# Uncharacterized protein (A0A287WDR4), Hordeum vulgare

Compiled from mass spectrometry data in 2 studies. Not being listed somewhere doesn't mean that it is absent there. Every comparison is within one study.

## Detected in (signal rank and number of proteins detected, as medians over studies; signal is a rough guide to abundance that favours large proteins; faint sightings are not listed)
shoot; #970 of 1800 (1 study)
root; #1100 of 1900 (1 study)
root tip; #2300 of 3900 (1 study)